== CAPZB (F-actin-capping protein subunit beta), Macaca mulatta ==

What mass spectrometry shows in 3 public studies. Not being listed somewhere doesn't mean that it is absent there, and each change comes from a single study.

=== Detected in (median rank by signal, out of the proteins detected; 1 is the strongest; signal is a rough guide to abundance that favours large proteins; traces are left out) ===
spleen — #200 of 6400 (1 study)
thymus — #270 of 6800 (1 study)
skeletal muscle — #180 of 2000 (1 study)
superior temporal gyrus — #350 of 6000 (1 study)
duodenum — #360 of 5900 (1 study)
supramarginal gyrus — #370 of 6200 (1 study)
stomach — #410 of 6600 (1 study)
adrenal gland — #440 of 7100 (1 study)
carotid artery — #350 of 4500 (1 study)
fallopian tube — #440 of 6400 (1 study)
ileocecum — #420 of 5300 (1 study)
aortic arch — #410 of 4800 (1 study)
lung — #500 of 6200 (1 study)
hippocampus — #490 of 5800 (1 study)
femoral vein — #380 of 3300 (1 study)
uterus — #480 of 4800 (1 study)
femoral artery — #430 of 3500 (1 study)
frontal pole — #580 of 6000 (1 study)
pituitary gland — #640 of 7200 (1 study)
hypothalamus — #600 of 6100 (1 study)
skin of back — #570 of 5300 (1 study)
facial skin — #460 of 3400 (1 study)
kidney — #670 of 5900 (1 study)
cecum — #700 of 6500 (1 study)
heart — #520 of 3300 (1 study)
pancreas — #680 of 5300 (1 study)
entorhinal cortex — #350 of 1300 (1 study)
liver — #720 of 4900 (1 study)
ovary — #690 of 4400 (1 study)
primary visual cortex — #420 of 1200 (1 study)
thyroid gland — #880 of 5000 (1 study)
dorsolateral prefrontal cortex — #440 of 1100 (1 study)
seminal plasma — #560 of 1600 (1 study)